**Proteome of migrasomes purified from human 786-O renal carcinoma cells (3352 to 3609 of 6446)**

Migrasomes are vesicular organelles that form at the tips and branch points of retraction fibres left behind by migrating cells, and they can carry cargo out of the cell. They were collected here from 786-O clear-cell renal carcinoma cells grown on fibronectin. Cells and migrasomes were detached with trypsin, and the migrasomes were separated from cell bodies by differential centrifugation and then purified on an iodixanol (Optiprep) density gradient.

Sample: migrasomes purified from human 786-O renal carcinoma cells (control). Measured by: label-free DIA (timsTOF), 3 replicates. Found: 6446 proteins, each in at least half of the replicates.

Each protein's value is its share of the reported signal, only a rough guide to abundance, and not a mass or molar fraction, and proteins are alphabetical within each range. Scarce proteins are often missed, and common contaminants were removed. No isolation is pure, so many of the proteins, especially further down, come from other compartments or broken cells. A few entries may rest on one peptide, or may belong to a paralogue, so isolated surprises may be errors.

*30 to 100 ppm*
gene_name	accession	name	known_location
ABCB10	Q9NRK6	ATP-binding cassette sub-family B member 10, mitochondrial	mitochondrion
ABHD6	Q9BV23	Monoacylglycerol lipase ABHD6	late endosome membrane and lysosome
ACIN1	Q9UKV3	Apoptotic chromatin condensation inducer in the nucleus	nucleus and nucleoplasm
ACP1	P24666	Low molecular weight phosphotyrosine protein phosphatase	cytoplasm
ADI1	Q9BV57	Acireductone dioxygenase	cytoplasm and nucleus
ALDH5A1	P51649	Succinate-semialdehyde dehydrogenase, mitochondrial	mitochondrion
AMOTL2	Q9Y2J4	Angiomotin-like protein 2	recycling endosome and cytoplasm
ANAPC2	Q9UJX6	Anaphase-promoting complex subunit 2	
ANKH	Q9HCJ1	Mineralization regulator ANKH	cell membrane
ANKRD13A	Q8IZ07	Ankyrin repeat domain-containing protein 13A	cell membrane and late endosome
ANTXR2	P58335	Anthrax toxin receptor 2	cell membrane and endoplasmic reticulum
ANXA13	P27216	Annexin A13	apical cell membrane and cell membrane
ARAF	P10398	Serine/threonine-protein kinase A-Raf	
ARFGAP2	Q8N6H7	ADP-ribosylation factor GTPase-activating protein 2	cytoplasm and Golgi
ARFIP2	P53365	Arfaptin-2	Golgi
ARFRP1	Q13795	ADP-ribosylation factor-related protein 1	Golgi
ARPC3	O15145	Actin-related protein 2/3 complex subunit 3	cytoplasm and cytoskeleton
ARSB	P15848	Arylsulfatase B	lysosome and cell surface
ASMTL	O95671	Probable bifunctional dTTP/UTP pyrophosphatase/methyltransferase protein	
ATG7	O95352	Ubiquitin-like modifier-activating enzyme ATG7	cytoplasm and preautophagosomal structure
ATP5IF1	Q9UII2	ATPase inhibitor, mitochondrial	mitochondrion
ATP6V0A2	Q9Y487	V-type proton ATPase 116 kDa subunit a 2	cell membrane and endosome membrane
ATP8A1	Q9Y2Q0	Phospholipid-transporting ATPase IA	cytoplasmic vesicle and secretory vesicle
ATXN3	P54252	Ataxin-3	nucleus and lysosome
B3GNT2	Q9NY97	N-acetyllactosaminide beta-1,3-N-acetylglucosaminyltransferase 2	Golgi
BCL2L13	Q9BXK5	Bcl-2-like protein 13	mitochondrion and nucleus
BIN3	Q9NQY0	Bridging integrator 3	cytoplasm and cytoskeleton
BLOC1S4	Q9NUP1	Biogenesis of lysosome-related organelles complex 1 subunit 4	cytoplasm
BLTP1	Q2LD37	Bridge-like lipid transfer protein family member 1	cell membrane and endoplasmic reticulum
BLVRB	P30043	Flavin reductase (NADPH)	cytoplasm
BOLA2	Q9H3K6	BolA-like protein 2	cytoplasm and nucleus
BOLA3	Q53S33	BolA-like protein 3	mitochondrion
BPGM	P07738	Bisphosphoglycerate mutase	
BTF3L4	Q96K17	Transcription factor BTF3 homolog 4	
BUB1B	O60566	Mitotic checkpoint serine/threonine-protein kinase BUB1 beta	cytoplasm and nucleus
C15orf40	Q8WUR7	UPF0235 protein C15orf40	
CAMK2G	Q13555	Calcium/calmodulin-dependent protein kinase type II subunit gamma	sarcoplasmic reticulum membrane
CBFB	Q13951	Core-binding factor subunit beta	nucleus
CCDC167	Q9P0B6	Coiled-coil domain-containing protein 167	membrane
CCNY	Q8ND76	Cyclin-Y	cell membrane and nucleus
CDC123	O75794	Translation initiation factor eIF2 assembly protein	cytoplasm
CEP85	Q6P2H3	Centrosomal protein of 85 kDa	cytoplasm and cytoskeleton
CFAP206	Q8IYR0	Cilia- and flagella-associated protein 206	cytoplasm and cytoskeleton
CFB	P00751	Complement factor B	secreted and cell surface
CHD4	Q14839	Chromodomain-helicase-DNA-binding protein 4	nucleus and cytoplasm
CHEK1	O14757	Serine/threonine-protein kinase Chk1	nucleus and chromosome
CHSY1	Q86X52	Chondroitin sulfate synthase 1	Golgi and secreted
CIAPIN1	Q6FI81	Anamorsin	cytoplasm and nucleus
CLDND1	Q9NY35	Claudin domain-containing protein 1	cell junction and tight junction
CLEC11A	Q9Y240	C-type lectin domain family 11 member A	cytoplasm and secreted
COL1A1	P02452	Collagen alpha-1(I) chain	secreted and extracellular space
COPS7A	Q9UBW8	COP9 signalosome complex subunit 7a	cytoplasm and nucleus
COPS7B	Q9H9Q2	COP9 signalosome complex subunit 7b	cytoplasm and nucleus
CSGALNACT2	Q8N6G5	Chondroitin sulfate N-acetylgalactosaminyltransferase 2	Golgi
DAPK1	P53355	Death-associated protein kinase 1	cytoplasm and cytoskeleton
DDX10	Q13206	Probable ATP-dependent RNA helicase DDX10	cytoplasm and nucleus
DDX24	Q9GZR7	ATP-dependent RNA helicase DDX24	cytoplasm and nucleus
DECR2	Q9NUI1	Peroxisomal 2,4-dienoyl-CoA reductase [(3E)-enoyl-CoA-producing]	peroxisome
DERA	Q9Y315	Deoxyribose-phosphate aldolase	cytoplasm and cytoplasmic granule
DESI2	Q9BSY9	Deubiquitinase DESI2	cytoplasm
DIPK1A	Q5T7M9	Divergent protein kinase domain 1A	endoplasmic reticulum
DIS3	Q9Y2L1	Exosome complex exonuclease RRP44	cytoplasm and nucleus
DIS3L2	Q8IYB7	DIS3-like exonuclease 2	cytoplasm and p-body
DNAJC2	Q99543	DnaJ homolog subfamily C member 2	nucleus and cytoplasm
DOCK10	Q96BY6	Dedicator of cytokinesis protein 10	nucleus and cytoplasm
DOCK5	Q9H7D0	Dedicator of cytokinesis protein 5	cytoplasm and cell membrane
DPY30	Q9C005	Protein dpy-30 homolog	nucleus and Golgi
EIF2B2	P49770	Translation initiation factor eIF2B subunit beta	cytoplasm and cytosol
ELP4	Q96EB1	Elongator complex protein 4	cytoplasm and nucleus
EPHB4	P54760	Ephrin type-B receptor 4	cell membrane
EVI5	O60447	Ecotropic viral integration site 5 protein homolog	nucleus and cytoplasm
EXOC7	Q9UPT5	Exocyst complex component 7	cytoplasm and cytosol
EXOSC9	Q06265	Exosome complex component RRP45	cytoplasm and nucleus
FAM8A1	Q9UBU6	Protein FAM8A1	membrane
FAR1	Q8WVX9	Fatty acyl-CoA reductase 1	peroxisome
FBXL18	Q96ME1	F-box/LRR-repeat protein 18	
FHOD1	Q9Y613	FH1/FH2 domain-containing protein 1	cytoplasm and cytoskeleton
FUBP3	Q96I24	Far upstream element-binding protein 3	nucleus
FXYD2	P54710	Sodium/potassium-transporting ATPase subunit gamma	membrane
GABARAPL2	P60520	Gamma-aminobutyric acid receptor-associated protein-like 2	cytoplasmic vesicle and autophagosome
GBE1	Q04446	1,4-alpha-glucan-branching enzyme	
GET4	Q7L5D6	Golgi to ER traffic protein 4 homolog	cytoplasm and cytosol
GGCT	O75223	Gamma-glutamylcyclotransferase	
GHITM	Q9H3K2	Growth hormone-inducible transmembrane protein	mitochondrion
GMPR2	Q9P2T1	GMP reductase 2	
GOLGA7B	Q2TAP0	Golgin subfamily A member 7B	cell membrane and Golgi
GOPC	Q9HD26	Golgi-associated PDZ and coiled-coil motif-containing protein	cytoplasm and Golgi
GPAT3	Q53EU6	Glycerol-3-phosphate acyltransferase 3	endoplasmic reticulum
GPAT4	Q86UL3	Glycerol-3-phosphate acyltransferase 4	endoplasmic reticulum
GPC1	P35052	Glypican-1	cell membrane and endosome
HAUS6	Q7Z4H7	HAUS augmin-like complex subunit 6	cytoplasm and cytoskeleton
HGH1	Q9BTY7	Protein HGH1 homolog	
HNRNPA0	Q13151	Heterogeneous nuclear ribonucleoprotein A0	nucleus
HPCAL1	P37235	Hippocalcin-like protein 1	membrane
HRAS	P01112	GTPase HRas	cell membrane and Golgi
HSD17B7	P56937	3-keto-steroid reductase/17-beta-hydroxysteroid dehydrogenase 7	endoplasmic reticulum
HSF1	Q00613	Heat shock factor protein 1	nucleus and cytoplasm
HTT	P42858	Huntingtin	cytoplasm and nucleus
IL13RA1	P78552	Interleukin-13 receptor subunit alpha-1	membrane
IL1R2	P27930	Interleukin-1 receptor type 2	secreted and cell membrane
IMPDH1	P20839	Inosine-5'-monophosphate dehydrogenase 1	cytoplasm and nucleus
INSR	P06213	Insulin receptor	cell membrane and late endosome
KDM1A	O60341	Lysine-specific histone demethylase 1A	nucleus and chromosome
KIF13B	Q9NQT8	Kinesin-like protein KIF13B	cytoplasm and cytoskeleton
KIF15	Q9NS87	Kinesin-like protein KIF15	cytoplasm and cytoskeleton
KIF1B	O60333	Kinesin-like protein KIF1B	cytoplasm and cytoskeleton
KLC2	Q9H0B6	Kinesin light chain 2	cytoplasm and cytoskeleton
KLC4	Q9NSK0	Kinesin light chain 4	cytoplasm and cytoskeleton
KRIT1	O00522	Krev interaction trapped protein 1	cytoplasm and cytoskeleton
KYAT3	Q6YP21	Kynurenine--oxoglutarate transaminase 3	
LANCL1	O43813	Glutathione S-transferase LANCL1	cytoplasm and cell membrane
LIAS	O43766	Lipoyl synthase, mitochondrial	mitochondrion
LMBRD1	Q9NUN5	Lysosomal cobalamin transport escort protein LMBD1	endoplasmic reticulum and lysosome
LMBRD2	Q68DH5	G-protein coupled receptor-associated protein LMBRD2	cell membrane
LPAR1	Q92633	Lysophosphatidic acid receptor 1	cell surface and cell membrane
LPCAT3	Q6P1A2	Lysophospholipid acyltransferase 5	endoplasmic reticulum
LRP12	Q9Y561	Low-density lipoprotein receptor-related protein 12	membrane and coated pit
LSM12	Q3MHD2	Protein LSM12	cytoplasm
LTBR	P36941	Tumor necrosis factor receptor superfamily member 3	membrane
LYPLA2	O95372	Acyl-protein thioesterase 2	cytoplasm
MAPKAPK2	P49137	MAP kinase-activated protein kinase 2	cytoplasm and nucleus
MDN1	Q9NU22	Midasin	nucleus and nucleolus
MGAT1	P26572	Alpha-1,3-mannosyl-glycoprotein 2-beta-N-acetylglucosaminyltransferase	Golgi and cytoplasm
MICAL2	O94851	[F-actin]-monooxygenase MICAL2	nucleus and cytoplasm
MIEF1	L0R8F8	Mitochondrial ribosome and complex I assembly factor AltMIEF1	mitochondrion
MON2	Q7Z3U7	Protein MON2 homolog	early endosome membrane
MOXD1	Q6UVY6	DBH-like monooxygenase protein 1	endoplasmic reticulum
MRPL54	Q6P161	Large ribosomal subunit protein mL54	mitochondrion
MSRB3	Q8IXL7	Methionine-R-sulfoxide reductase B3	endoplasmic reticulum and mitochondrion
MTG2	Q9H4K7	Mitochondrial ribosome-associated GTPase 2	mitochondrion
MTIF2	P46199	Translation initiation factor IF-2, mitochondrial	mitochondrion
MTRF1	O75570	Peptide chain release factor 1, mitochondrial	mitochondrion
NDC80	O14777	Kinetochore protein NDC80 homolog	nucleus and chromosome
NDUFA13	Q9P0J0	NADH dehydrogenase [ubiquinone] 1 alpha subcomplex subunit 13	mitochondrion and nucleus
NECTIN3	Q9NQS3	Nectin-3	cell membrane and postsynaptic cell membrane
NEDD4L	Q96PU5	E3 ubiquitin-protein ligase NEDD4-like	cytoplasm and Golgi
NEO1	Q92859	Neogenin	cell membrane
NKRF	O15226	NF-kappa-B-repressing factor	nucleus and nucleolus
NMD3	Q96D46	60S ribosomal export protein NMD3	cytoplasm and nucleus
NOTCH1	P46531	Neurogenic locus notch homolog protein 1	cell membrane and late endosome membrane
NRBP1	Q9UHY1	Nuclear receptor-binding protein	cytoplasm and cell cortex
NYAP1	Q6ZVC0	Neuronal tyrosine-phosphorylated phosphoinositide-3-kinase adapter 1	
OCRL	Q01968	Inositol polyphosphate 5-phosphatase OCRL	cytoplasmic vesicle and phagosome membrane
OTUD7B	Q6GQQ9	OTU domain-containing protein 7B	cytoplasm and nucleus
PARP12	Q9H0J9	Protein mono-ADP-ribosyltransferase PARP12	nucleus and Golgi
PDCD11	Q14690	Protein RRP5 homolog	nucleus and nucleolus
PDE8A	O60658	High affinity cAMP-specific and IBMX-insensitive 3',5'-cyclic phosphodiesterase 8A	
PDK3	Q15120	[Pyruvate dehydrogenase (acetyl-transferring)] kinase isozyme 3, mitochondrial	mitochondrion
PDLIM7	Q9NR12	PDZ and LIM domain protein 7	cytoplasm and cytoskeleton
PDRG1	Q9NUG6	p53 and DNA damage-regulated protein 1	cytoplasm
PECR	Q9BY49	Peroxisomal trans-2-enoyl-CoA reductase	peroxisome
PEPD	P12955	Xaa-Pro dipeptidase	
PET117	Q6UWS5	Protein PET117 homolog, mitochondrial	mitochondrion
PIK3CA	P42336	Phosphatidylinositol 4,5-bisphosphate 3-kinase catalytic subunit alpha isoform	
PIPSL	A2A3N6	Putative PIP5K1A and PSMD4-like protein	cytoplasm
PKD2	Q13563	Polycystin-2	cell projection and cilium membrane
POLB	P06746	DNA polymerase beta	nucleus and cytoplasm
POMK	Q9H5K3	Protein O-mannose kinase	endoplasmic reticulum
POSTN	Q15063	Periostin	Golgi and secreted
PPIL4	Q8WUA2	Peptidyl-prolyl cis-trans isomerase-like 4	nucleus
PPIP5K2	O43314	Inositol hexakisphosphate and diphosphoinositol-pentakisphosphate kinase 2	cytoplasm and cytosol
PPM1A	P35813	Protein phosphatase 1A	nucleus and cytoplasm
PPP2R5A	Q15172	Serine/threonine-protein phosphatase 2A 56 kDa regulatory subunit alpha isoform	cytoplasm and nucleus
PREP	P48147	Prolyl endopeptidase	cytoplasm
PRPF4	O43172	U4/U6 small nuclear ribonucleoprotein Prp4	nucleus
PRPF6	O94906	Pre-mRNA-processing factor 6	nucleus and nucleoplasm
PRRC1	Q96M27	Protein PRRC1	Golgi and cytoplasm
PSMA1	P25786	Proteasome subunit alpha type-1	cytoplasm and nucleus
PSMB10	P40306	Proteasome subunit beta type-10	cytoplasm and nucleus
PSMB4	P28070	Proteasome subunit beta type-4	cytoplasm and nucleus
PSMG3	Q9BT73	Proteasome assembly chaperone 3	
PTPN3	P26045	Tyrosine-protein phosphatase non-receptor type 3	cell membrane and cytoplasm
PTPRD	P23468	Receptor-type tyrosine-protein phosphatase delta	membrane
PTPRE	P23469	Receptor-type tyrosine-protein phosphatase epsilon	cell membrane and cytoplasm
PURB	Q96QR8	Transcriptional regulator protein Pur-beta	nucleus
PYURF	Q96I23	Protein preY, mitochondrial	mitochondrion
RAB11FIP5	Q9BXF6	Rab11 family-interacting protein 5	cytoplasm and recycling endosome membrane
RABGAP1	Q9Y3P9	Rab GTPase-activating protein 1	cytoplasm and cytosol
RAPH1	Q70E73	Ras-associated and pleckstrin homology domains-containing protein 1	cell membrane and cell projection
RAVER1	Q8IY67	Ribonucleoprotein PTB-binding 1	nucleus and cytoplasm
RFC1	P35251	Replication factor C subunit 1	nucleus
RHBDF1	Q96CC6	Inactive rhomboid protein 1	endoplasmic reticulum and Golgi
RIN1	Q13671	Ras and Rab interactor 1	cytoplasm and membrane
RLIG1	Q8N999	RNA ligase 1	
RMND1	Q9NWS8	Required for meiotic nuclear division protein 1 homolog	mitochondrion
RPL22	P35268	Large ribosomal subunit protein eL22	cytoplasm
RPL31	P62899	Large ribosomal subunit protein eL31	cytoplasm
RPS6KA4	O75676	Ribosomal protein S6 kinase alpha-4	nucleus
RSPRY1	Q96DX4	RING finger and SPRY domain-containing protein 1	secreted
RWDD1	Q9H446	RWD domain-containing protein 1	
SAMD4B	Q5PRF9	Protein Smaug homolog 2	cytoplasm and nucleus
SCAMP1	O15126	Secretory carrier-associated membrane protein 1	Golgi and recycling endosome membrane
SCCPDH	Q8NBX0	Saccharopine dehydrogenase-like oxidoreductase	
SERPINB1	P30740	Leukocyte elastase inhibitor	secreted and cytoplasm
SETD7	Q8WTS6	Histone-lysine N-methyltransferase SETD7	nucleus and chromosome
SH3GLB1	Q9Y371	Endophilin-B1	cytoplasm and Golgi
SHOC2	Q9UQ13	Leucine-rich repeat protein SHOC-2	cytoplasm and nucleus
SLC12A4	Q9UP95	Solute carrier family 12 member 4	cell membrane
SLC1A1	P43005	Excitatory amino acid transporter 3	cell membrane and apical cell membrane
SLC25A15	Q9Y619	Mitochondrial ornithine transporter 1	mitochondrion
SLC25A16	P16260	Solute carrier family 25 member 16	mitochondrion
SLC25A40	Q8TBP6	Mitochondrial glutathione transporter SLC25A40	mitochondrion
SLC35E1	Q96K37	Solute carrier family 35 member E1	membrane
SLC39A10	Q9ULF5	Zinc transporter ZIP10	cell membrane and apical cell membrane
SLC39A14	Q15043	Metal cation symporter ZIP14	cell membrane and apical cell membrane
SMG1	Q96Q15	Serine/threonine-protein kinase SMG1	nucleus and cytoplasm
SNX1	Q13596	Sorting nexin-1	endosome membrane and Golgi
SNX4	O95219	Sorting nexin-4	early endosome membrane
SORBS3	O60504	Vinexin	cell junction and cytoplasm
SORD	Q00796	Sorbitol dehydrogenase	mitochondrion and cell projection
SPECC1	Q5M775	Cytospin-B	nucleus and membrane
SPRYD4	Q8WW59	SPRY domain-containing protein 4	
ST3GAL1	Q11201	CMP-N-acetylneuraminate-beta-galactosamide-alpha-2,3-sialyltransferase 1	Golgi and secreted
STK11	Q15831	Serine/threonine-protein kinase STK11	nucleus and cytoplasm
STK38L	Q9Y2H1	Serine/threonine-protein kinase 38-like	cytoplasm and cytoskeleton
STK39	Q9UEW8	STE20/SPS1-related proline-alanine-rich protein kinase	cytoplasm and nucleus
STX12	Q86Y82	Syntaxin-12	endosome membrane and Golgi
SUGT1	Q9Y2Z0	Protein SGT1 homolog	cytoplasm and nucleus
SUMF1	Q8NBK3	Formylglycine-generating enzyme	endoplasmic reticulum
SUMO1	P63165	Small ubiquitin-related modifier 1	nucleus and cytoplasm
SUPT5H	O00267	Transcription elongation factor SPT5	nucleus
SVIL	O95425	Supervillin	cell membrane and cytoplasm
TBC1D2	Q9BYX2	TBC1 domain family member 2A	cytoplasm and cytoplasmic vesicle
TCAF1	Q9Y4C2	TRPM8 channel-associated factor 1	cell membrane
TCERG1	O14776	Transcription elongation regulator 1	nucleus
TESC	Q96BS2	Calcineurin B homologous protein 3	nucleus and cytoplasm
THUMPD1	Q9NXG2	THUMP domain-containing protein 1	
TLCD1	Q96CP7	TLC domain-containing protein 1	cell membrane
TMED3	Q9Y3Q3	Transmembrane emp24 domain-containing protein 3	endoplasmic reticulum and Golgi
TMEM120A	Q9BXJ8	Transmembrane protein 120A	cell membrane and nucleus
TMEM131	Q92545	Transmembrane protein 131	membrane
TNFRSF10B	O14763	Tumor necrosis factor receptor superfamily member 10B	membrane
TNFRSF12A	Q9NP84	Tumor necrosis factor receptor superfamily member 12A	membrane
TOP2B	Q02880	DNA topoisomerase 2-beta	nucleus and nucleolus
TOR3A	Q9H497	Torsin-3A	cytoplasm and endoplasmic reticulum
TOR4A	Q9NXH8	Torsin-4A	membrane
TPRA1	Q86W33	Transmembrane protein adipocyte-associated 1	membrane
TRABD	Q9H4I3	TraB domain-containing protein	
TRAF7	Q6Q0C0	E3 ubiquitin-protein ligase TRAF7	cytoplasmic vesicle and cytoplasm
TRIM5	Q9C035	Tripartite motif-containing protein 5	cytoplasm and nucleus
TSC2	P49815	Tuberin	lysosome and cytoplasm
TXNDC9	O14530	Thioredoxin domain-containing protein 9	cytoplasm and nucleus
UBA3	Q8TBC4	NEDD8-activating enzyme E1 catalytic subunit	
UBE2G2	P60604	Ubiquitin-conjugating enzyme E2 G2	endoplasmic reticulum and lipid droplet
UBE2J2	Q8N2K1	Ubiquitin-conjugating enzyme E2 J2	endoplasmic reticulum
UBE2K	P61086	Ubiquitin-conjugating enzyme E2 K	cytoplasm
UNC13D	Q70J99	Protein unc-13 homolog D	cytoplasm and membrane
UPP1	Q16831	Uridine phosphorylase 1	
URB2	Q14146	Unhealthy ribosome biogenesis protein 2 homolog	nucleus and nucleolus
USP33	Q8TEY7	Ubiquitin carboxyl-terminal hydrolase 33	cytoplasm and perinuclear region
UTP20	O75691	Small subunit processome component 20 homolog	nucleus and nucleolus
VMP1	Q96GC9	Vacuole membrane protein 1	endoplasmic reticulum and cell membrane
WDR36	Q8NI36	WD repeat-containing protein 36	nucleus and nucleolus
WDR44	Q5JSH3	WD repeat-containing protein 44	cytoplasm and cytosol
XPO6	Q96QU8	Exportin-6	nucleus and cytoplasm
XPO7	Q9UIA9	Exportin-7	cytoplasm and nucleus
ZDHHC20	Q5W0Z9	Palmitoyltransferase ZDHHC20	Golgi and cell membrane
ZNF207	O43670	BUB3-interacting and GLEBS motif-containing protein ZNF207	nucleus and chromosome